CPA6, Carboxypeptidase A6 in Homo sapiens

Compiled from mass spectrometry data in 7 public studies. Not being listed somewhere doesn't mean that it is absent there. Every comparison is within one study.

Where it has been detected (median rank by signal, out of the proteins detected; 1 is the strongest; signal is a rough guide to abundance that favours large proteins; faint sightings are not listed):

- lens capsule: #28 of 680 (2 studies, 26 to 30)
- inner limiting membrane: #150 of 670 (1 study)
- epiretinal membrane: #220 of 1200 (1 study)
- anterior lens capsule: #610 of 5500 (1 study)
- iris: #780 of 2800 (1 study)
- exocrine pancreas parenchyma: #3100 of 5900 (1 study)

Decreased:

- microdissected parenchymal regions of pancreas from pancreatic ductal adenocarcinoma patients; neoplastic parenchyma vs histologically healthy acinar parenchyma: 5.4-fold (n=9)
- human NCI-H1944 lung adenocarcinoma cells; IFN-γ (24 h) vs no IFN-γ, both with negative control siRNA: 2-fold (n=3)